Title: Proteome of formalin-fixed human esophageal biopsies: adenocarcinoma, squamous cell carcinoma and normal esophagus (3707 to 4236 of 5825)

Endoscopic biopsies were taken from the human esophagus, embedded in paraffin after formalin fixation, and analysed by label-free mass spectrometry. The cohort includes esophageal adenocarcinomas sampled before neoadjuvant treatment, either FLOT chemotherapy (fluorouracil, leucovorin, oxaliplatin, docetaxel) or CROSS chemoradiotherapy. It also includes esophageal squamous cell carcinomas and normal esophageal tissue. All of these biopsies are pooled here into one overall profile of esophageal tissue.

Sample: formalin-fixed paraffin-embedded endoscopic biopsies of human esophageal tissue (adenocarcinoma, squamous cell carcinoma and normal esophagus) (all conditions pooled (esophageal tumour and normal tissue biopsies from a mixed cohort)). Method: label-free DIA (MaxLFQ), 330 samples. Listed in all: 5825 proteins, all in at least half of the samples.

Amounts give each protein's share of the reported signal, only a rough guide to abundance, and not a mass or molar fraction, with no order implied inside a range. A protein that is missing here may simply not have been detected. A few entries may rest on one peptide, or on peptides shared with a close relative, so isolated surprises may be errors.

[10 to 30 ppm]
- AATF
- ABHD12
- ACADL
- ACE
- ACSF3
- ACSM3
- ACYP2
- ADGRE5
- ADO
- AFAP1L2
- AFG2B
- AGO3
- AKAP8
- AKAP8L
- AKT1
- ALDH3B1
- ALG9
- ALKBH5
- AMACR
- AMDHD2
- ANAPC1
- ANKHD1
- ANKLE2
- ANKRD22
- ANO1
- ANXA8
- AP3S1
- APBB1IP
- APOBEC3B
- APOM
- APP
- ARHGEF10L
- ARID1B
- ARL6IP6
- ARMC6
- ARMC8
- ARRDC1
- ASNS
- ATAD1
- ATAD2
- ATG5
- ATP6AP2
- ATP6V1C1
- ATPAF1
- ATXN3
- AVL9
- B3GNT7
- B4GALT7
- BABAM2
- BACC1
- BAZ2A
- BCL10
- BCL2L1
- BCR
- BIN3
- BIRC2
- BIRC6
- BLOC1S1
- BRCC3
- BRD2
- C17orf75
- C19orf25
- C1GALT1
- C1orf198
- C6orf132
- CAMK1D
- CAMK2G
- CAMSAP3
- CAV2
- CBL
- CC2D1B
- CCDC134
- CCDC51
- CD38
- CD58
- CD99
- CDH3
- CDH5
- CDK6
- CEACAM1
- CENPB
- CEP170B
- CHAMP1
- CHIT1
- CHMP6
- CHST14
- CLCA2
- CLIC3
- CLMN
- CLN5
- CLPTM1
- CMA1
- CNIH4
- CNNM3
- CNOT2
- CNOT6L
- CNOT9
- COG2
- COL16A1
- COL5A2
- COMMD10
- COMMD7
- COPS5
- COQ5
- COQ9
- CPPED1
- CREB1
- CRLF3
- CROCC
- CSNK1D
- CSNK1G2
- CSTF2T
- CTCF
- CTSA
- CXADR
- CXXC1
- CYFIP2
- CYP20A1
- CYP27A1
- DCAF1
- DCTD
- DDB2
- DDX20
- DDX49
- DENND2D
- DENR
- DERA
- DHODH
- DHRS11
- DHRS7B
- DIP2C
- DMD
- DMKN
- DNAJB12
- DNAJB4
- DNAJB6
- DNAJC19
- DOCK11
- DOCK9
- DPYSL4
- DSN1
- DTD1
- DTNA
- DTNBP1
- DUS3L
- DYM
- ECE1
- EEF1A2
- EFR3A
- EIF4G3
- EMC6
- EML1
- EOGT
- EPB41L3
- EPHB3
- ERBIN
- ERLIN1
- ESAM
- ETV6
- EXOC8
- EXOSC10
- EXOSC9
- FAM50A
- FAM83B
- FAM83E
- FAM91A1
- FAP
- FBN2
- FBP2
- FCGR1A
- FCGR3A
- FHOD1
- FILIP1L
- FMO3
- FN3K
- FOCAD
- FRMD8
- FXR2
- FYTTD1
- GAN
- GATAD2A
- GCC2
- GDAP2
- GIMAP4
- GIT2
- GLA
- GLB1
- GLUL
- GNL2
- GOLGA7
- GOSR1
- GP1BA
- GRB7
- GSK3A
- GTF3C3
- HAGH
- HAPLN3
- HARS2
- HCK
- HDGFL2
- HDGFL3
- HGH1
- HINT3
- HKDC1
- HMGCL
- HNMT
- HNRNPLL
- HRNR
- HS2ST1
- HTATSF1
- IFT27
- IGFBP7
- IGHV1-2
- IGSF3
- IGSF8
- IKZF4
- IMPACT
- INPP5D
- IQSEC1
- IRF9
- ITPA
- ITPRIP
- JAK1
- JUNB
- KAT8
- KBTBD11
- KCNAB2
- KDM1A
- KDM3B
- KIF21A
- KLK10
- KLKB1
- KPNA1
- KRT75
- KRT77
- LAIR1
- LCMT1
- LGALS8
- LGALSL
- LGMN
- LLGL1
- LMF2
- LRCH3
- LRRC57
- LTV1
- MAN1B1
- MAN2B2
- MANSC1
- MAP2K6
- MAP3K20
- MAX
- MBD2
- MCEE
- MDC1
- MEMO1
- METTL14
- METTL16
- MGST2
- MICALL2
- MINDY1
- MIOS
- MIX23
- MLYCD
- MMP12
- MMTAG2
- MPHOSPH10
- MPP1
- MPZL2
- MRPL40
- MRPS10
- MRPS21
- MRPS9
- MSTO1
- MT-ND4
- MTA1
- MTARC2
- MTG1
- MTMR1
- MTMR2
- MTX2
- MYO5A
- NAA25
- NAAA
- NADK
- NCAPH
- NCOR1
- NDC1
- NDUFAF7
- NDUFB2
- NDUFS5
- NEBL
- NEK9
- NFIB
- NFU1
- NIP7
- NKRF
- NLN
- NLRP2
- NMNAT1
- NOD2
- NOL6
- NOL9
- NOTCH3
- NRBP1
- NRF1
- NT5E
- NUDCD3
- NUDT9
- NUP188
- NUP35
- NUP43
- OCLN
- OS9
- OSBPL2
- OSBPL9
- OXA1L
- PALS2
- PANK4
- PARD3
- PATL1
- PBLD
- PCM1
- PDCL3
- PDE4DIP
- PDK3
- PDXP
- PFDN5
- PHF10
- PHIP
- PHKA2
- PHKB
- PHLDB1
- PIK3AP1
- PIK3R1
- PIK3R2
- PITPNM1
- PKN1
- PLA2G4A
- PLEKHA1
- PLPP2
- PLPP3
- PNKP
- POGLUT1
- POGLUT3
- POLD2
- POLDIP3
- POLR2C
- POLR2G
- POTEKP
- PPBP
- PPIL2
- PPIL3
- PPP1R12C
- PPP1R21
- PPP1R8
- PPP6R3
- PQBP1
- PRKG1
- PSMG1
- PTDSS1
- PTDSS2
- PTGIS
- PTK6
- PTPN9
- PTPRA
- PTPRCAP
- PTPRJ
- PTRH2
- PUM2
- PUM3
- PURB
- PWP1
- PXMP2
- PXN
- RAB12
- RAB8B
- RABEP2
- RABGEF1
- RBBP5
- RBM26
- RBM27
- RBM5
- REEP4
- REPS1
- RFC3
- RNASEH2A
- RNF123
- RNF149
- RNF170
- RNF40
- RNGTT
- RPP30
- RPRD2
- RPS29
- RPS7
- RRAS2
- RRM2B
- RXRB
- SAMD1
- SAP30BP
- SBNO2
- SCAF1
- SCAF8
- SCLY
- SCPEP1
- SDF2L1
- SEC14L2
- SELENOO
- SIL1
- SIRT2
- SKAP2
- SLC12A7
- SLC38A10
- SLC43A3
- SLC4A2
- SLC9A1
- SLX9
- SMARCA1
- SMARCB1
- SMPDL3B
- SNAPIN
- SNRPC
- SNX8
- SORT1
- SPAG7
- SPAST
- SPEN
- SPG7
- SPIN1
- SPINK5
- SRA1
- SRBD1
- SRCAP
- SRSF10
- SRXN1
- STAG1
- STAMBP
- STAP2
- STAU2
- STK39
- STS
- STX11
- STX6
- SUGP2
- SULT1B1
- SUOX
- SYNPO
- SYTL2
- TBC1D1
- TBC1D22A
- TBC1D23
- TBL3
- TDRD7
- TEP1
- TERF2
- TEX10
- TFB1M
- TFIP11
- TGOLN2
- THAP11
- THOC2
- THUMPD3
- TIMM8B
- TM7SF2
- TMEM201
- TMEM230
- TMF1
- TMX4
- TNFAIP1
- TOM1L2
- TOMM22
- TOMM5
- TOP3B
- TP63
- TPPP3
- TRAPPC2L
- TRIM14
- TRIM22
- TRIM26
- TRIM65
- TRIP11
- TRIP13
- TRMT1
- TRMT2A
- TSC2
- TSPAN14
- TSSC4
- TTC38
- TUBB1
- TUBGCP2
- TXNL4A
- UAP1
- UBE2A
- UBE2J1
- UBE2R2
- UBE4A
- UBXN4
- UNC93B1
- UQCRQ
- USP11
- USP19
- USP3
- UTP14A
- UTP20
- UTP3
- UTP6
- UXS1
- VAV2
- VCPIP1
- VIPAS39
- VNN1
- VPS35L
- VPS37A
- VPS50
- VRK3
- VSIG10L
- VSNL1
- WAPL
- WASHC3
- WDR11
- WDR55
- WDR6
- WIPI2
- YIPF4
- YY1
- ZDHHC5
- ZG16B
- ZMYM2
- ZPR1
- ZZEF1